## Homo sapiens WDFY2 WD repeat and FYVE domain-containing protein 2 [Q96P53]

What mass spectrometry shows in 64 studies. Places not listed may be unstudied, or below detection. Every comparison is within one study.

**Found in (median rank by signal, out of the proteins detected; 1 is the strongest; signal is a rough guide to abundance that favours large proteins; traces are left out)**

  AGS cells — rank 2000 of 5200 (2 studies, 1900 to 2100)
  vertebra bone marrow — rank 2800 of 5400 (1 study)
  skin — rank 2200 of 3400 (1 study)
  iPSC-derived macrophages — rank 3800 of 9100 (1 study)
  pelvis — rank 3100 of 5400 (1 study)
  pelvis bone marrow — rank 3200 of 5500 (1 study)
  IMR-90 cells — rank 3700 of 7500 (1 study)
  SUM159PT cells — rank 3500 of 6400 (1 study)
  foreskin fibroblasts — rank 3100 of 4800 (1 study)
  monocyte-derived macrophages — rank 3400 of 5700 (2 studies, 3300 to 3500)
  cultured breast cell line — rank 3800 of 6900 (1 study)
  iPSC-derived dopaminergic neurons — rank 4400 of 8800 (1 study)
  melanoma cells — rank 4200 of 7400 (1 study)
  Huh7 cells — rank 4700 of 9100 (2 studies, 2500 to 6900)
  PSN1 cells — rank 4700 of 8900 (1 study)
  SW620 cells — rank 4300 of 7200 (2 studies, 3500 to 5200)
  SK-MEL-28 cells — rank 5600 of 11000 (1 study)
  THP-1 macrophages — rank 4500 of 7100 (1 study)
  HFFF-TERT fibroblasts (Homo sapiens with Human betaherpesvirus 5) — rank 4700 of 7800 (1 study)
  THP-1 cells — rank 4200 of 6200 (4 studies, 3200 to 4800)
  iPSC-derived astrocytes (Homo sapiens with JC polyomavirus) — rank 4700 of 7600 (1 study)
  induced pluripotent stem cells — rank 4800 of 8000 (7 studies, 4000 to 5900)
  U-87 MG cells — rank 4800 of 7900 (2 studies, 4600 to 5100)
  induced neurons — rank 5100 of 8700 (2 studies, 4100 to 6100)
  MFM223 and MDA-MB-231 cells — rank 4600 of 6900 (1 study)
  trophectoderm-like cells — rank 5100 of 8600 (1 study)
  H441 cells — rank 5000 of 7600 (1 study)
  RKO cells — rank 5000 of 7400 (1 study)
  HepG2 cells — rank 4900 of 7200 (1 study)
  THP-1 macrophages (Homo sapiens with Vaccinia virus) — rank 4900 of 7200 (1 study)
  fibroblasts — rank 5000 of 7300 (1 study)
  fibroblasts (Homo sapiens with Murine respirovirus) — rank 5000 of 7300 (1 study)
  embryoid bodies — rank 5700 of 9500 (1 study)
  MDA-MB-231 cells — rank 5000 of 7300 (2 studies, 3500 to 6600)
  KCNR cells — rank 5500 of 8700 (1 study)
  HT-1080 cells — rank 5700 of 8900 (1 study)
  SW480 cells — rank 5500 of 7900 (1 study)
  SH-SY5Y cells — rank 5700 of 8600 (2 studies, 5400 to 6100)
  embryonic stem cells — rank 6000 of 8900 (1 study)
  MAST109 cells — rank 5900 of 8700 (1 study)
  Mast97 cells — rank 6000 of 8700 (1 study)
  D283 Med cells — rank 6500 of 9600 (1 study)
  HCT116 cells — rank 7100 of 11000 (1 study)
  iPSC-derived cardiomyocytes — rank 7700 of 11000 (1 study)

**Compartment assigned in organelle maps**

  cytosol — NCI-H2009 cells, SGBS preadipocytes, iNeurons

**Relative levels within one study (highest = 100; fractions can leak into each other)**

  BT-549 cells 100, SK-BR-3 cells 63, HCC70 cells 60, HCC1954 cells 56, down to MCF7 cells 35
  COG-LL-355h cells 100, TALL-104 cells 90, Kasumi-10 cells 90, MHH-CALL-3 cells 86, down to SEM cells 26

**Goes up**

  FBL knockdown vs scrambled control, 96 h — cultured human cells — 1.4-fold (n=3)
  day 7 of neuronal induction vs undifferentiated iPSCs — human iPSC-derived cells carrying doxycycline-inducible NGN2, cultured feeder-free — 1.8-fold (n=3)
  day 14 of neuronal induction vs undifferentiated iPSCs — human iPSC-derived cells carrying doxycycline-inducible NGN2, cultured feeder-free — 2.1-fold (n=3)
  day 21 of differentiation vs day 0 iPSCs — human Ff-I01 iPSCs differentiated into hepatocyte-like cells in 2D culture — 1.8-fold (n=3)
  erdafitinib-resistant vs parental — human JMSU1 bladder cancer cells — 2-fold (n=3)
  day 18 vs day 0 of neuronal induction, 3D culture — human ReNcell neural stem cells differentiated into neurons — 1.3-fold (n=2)
  10 µM TBBPA vs DMSO (8 days) — in vitro differentiated human SGBS adipocytes — 1.6-fold (n=4)
  EZH2 inhibitor vs DMSO — human SU-DHL-6 diffuse large B cell lymphoma cells — 1.6-fold (n=4)

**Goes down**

  triple-negative breast tumor vs matched adjacent non-tumor tissue — surgically resected breast tissue from patients with triple-negative breast cancer — 2.1-fold (n=9)
  RSL3 vs vehicle (DMSO) — human HT-1080 fibrosarcoma cells — 1.3-fold (n=3)
  DMAG-17 (3 days) vs untreated — proliferative early-passage human IMR90 lung fibroblasts — 2.3-fold (n=3)
  day 4 vs day 0 of neuronal differentiation — H9 human embryonic stem cells differentiating into induced neurons by NGN2 induction — 1.6-fold (n=2)
  day 6 vs day 0 of neuronal differentiation — H9 human embryonic stem cells differentiating into induced neurons by NGN2 induction — 1.6-fold (n=2)
  day 8 vs day 0 of neuronal differentiation — H9 human embryonic stem cells differentiating into induced neurons by NGN2 induction — 1.4-fold (n=2)
  day 10 vs day 0 of neuronal differentiation — H9 human embryonic stem cells differentiating into induced neurons by NGN2 induction — 1.5-fold (n=2)
  day 12 vs day 0 of neuronal differentiation — H9 human embryonic stem cells differentiating into induced neurons by NGN2 induction — 1.4-fold (n=2)
  day 21 of neuronal differentiation vs undifferentiated iPSCs — human KOLF2.1J iPSCs differentiated into neurons in culture — 3-fold (n=5)
  day 4 of differentiation vs day 0 iPSCs — human Ff-I01 iPSCs differentiated into hepatocyte-like cells in 2D culture — 2.3-fold (n=2)
  day 7 of differentiation vs day 0 iPSCs — human Ff-I01 iPSCs differentiated into hepatocyte-like cells in 2D culture — 2.1-fold (n=3)
  day 9 of differentiation vs day 0 iPSCs — human Ff-I01 iPSCs differentiated into hepatocyte-like cells in 2D culture — 1.4-fold (n=3)
  M1 macrophages vs monocytes — monocyte-derived myeloid cells from healthy human blood donors vs monocytes from healthy human blood donors — quantified only in Monocytes (n=3)
  M1 polarization (LPS + IFN-gamma) vs M2 polarization (IL-4 + IL-13) — in vitro polarized macrophages derived from blood monocytes of healthy donors — 8.4-fold (n=3)
  RMC-7977 (168 h) vs DMSO — human PANC-1 pancreatic cancer cells — 1.9-fold (n=3)
  JNJ-64619178 plus indisulam (96 h) vs DMSO — human PSN1 pancreatic cancer cells — 1.9-fold (n=8)
  10 µM TBBPS vs DMSO (4 days) — in vitro differentiated human SGBS adipocytes — 2.1-fold (n=4)
  rosiglitazone vs DMSO (8 days) — in vitro differentiated human SGBS adipocytes — 2.1-fold (n=3)
  10 µM TBBPS vs DMSO (8 days) — in vitro differentiated human SGBS adipocytes — 1.9-fold (n=4)
  MVA infection (12 h) vs mock-infected (12 h) — PMA-differentiated human THP-1 macrophages — 1.4-fold (n=2)
  MVA infection with cytosine arabinoside (12 h) vs mock-infected (12 h) — PMA-differentiated human THP-1 macrophages — 1.4-fold (n=2)
  PMA-differentiated M0 macrophages vs undifferentiated THP-1 monocytes — PMA-differentiated human THP-1 macrophages vs human THP-1 cells — 1.8-fold (n=3)
  reconditioning with whole blood vs decellularized — tissue-engineered human veins — 1.4-fold (n=15)
  aging vs control — human WI-38 fibroblast cells — 1.6-fold

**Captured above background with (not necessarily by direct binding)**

  GFP-WDFY2 pull-down vs GFP alone — GFP-Trap pull-downs from human hTERT-RPE1 cells stably expressing GFP-WDFY2 vs GFP-Trap pull-downs from human hTERT-RPE1 cells stably expressing GFP — quantified only in GFP-WDFY2 (n=3)

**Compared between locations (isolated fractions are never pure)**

  membrane/organelle fraction vs cytosol, resting cells — Homo sapiens CD4+ T cells — 1.5-fold higher (n=3)